Arabidopsis thaliana Mitogen-activated protein kinase 6 (MPK6)

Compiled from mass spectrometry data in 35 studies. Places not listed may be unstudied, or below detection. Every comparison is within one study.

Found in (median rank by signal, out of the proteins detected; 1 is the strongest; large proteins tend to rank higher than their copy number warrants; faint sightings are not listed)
- seed — #1700 of 7800 (1 study)
- leaf epidermis — #1400 of 3700 (1 study)
- leaf — #1400 of 3700 (3 studies, 1000 to 2700)
- seedling — #2000 of 5000 (11 studies, middle half 1900 to 2300)
- root — #2400 of 5700 (6 studies, 1400 to 2900)
- leaf epidermis (Arabidopsis thaliana with Fusarium graminearum) — #1900 of 3600 (1 study)
- rosette — #2300 of 4000 (2 studies, 1500 to 3100)
- whole plant — #2600 of 4800 (4 studies, 2300 to 5400)
- mature pollen — #2300 of 3700 (1 study)
- cell suspension culture — #2700 of 4800 (1 study)
- shoot — #2600 of 4100 (4 studies, 1700 to 3600)

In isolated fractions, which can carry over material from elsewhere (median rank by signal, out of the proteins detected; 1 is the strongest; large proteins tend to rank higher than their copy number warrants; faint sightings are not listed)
- cell suspension culture, soluble fraction — #1800 of 6000 (1 study)

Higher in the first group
- iron deficiency vs control [rosette leaves of hydroponically grown Arabidopsis thaliana Col-0 plants]: 1.7-fold (n=4)
- pNHP1 line vs wild type [leaves of 28-day-old Arabidopsis thaliana plants]: 1.7-fold (n=3)
- pNHP2 line vs wild type [leaves of 28-day-old Arabidopsis thaliana plants]: 1.9-fold (n=3)
- 150 mM NaCl for 2 days vs untreated, in Col-0 [seedlings of Arabidopsis thaliana Col-0]: 2.3-fold (n=3)
- carbon starvation vs control with carbon [Arabidopsis thaliana Col-0 plants]: 1.7-fold (n=4)
- nitrogen starvation vs control with nitrogen [Arabidopsis thaliana Col-0 plants]: 1.6-fold (n=4)
- carbon starvation vs control with carbon, in atg5 knockout [Arabidopsis thaliana plants]: 2.8-fold (n=4)
- nitrogen starvation vs control with nitrogen, in atg5 knockout [Arabidopsis thaliana plants]: 1.6-fold (n=4); this study has 3 more such comparisons

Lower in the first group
- 72 h white light vs 0 h (etiolated) [whole seedlings of Arabidopsis thaliana Col-0 grown 3 days in the dark]: 1.7-fold (n=3)
- 96 h white light vs 0 h (etiolated) [whole seedlings of Arabidopsis thaliana Col-0 grown 3 days in the dark]: 2.1-fold (n=3)

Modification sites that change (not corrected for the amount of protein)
- T221 and/or Y223 phosphorylation (Q39026): phosphate vs phosphate-starved [Arabidopsis thaliana suspension cell cultures]: 4.1-fold higher (n=4)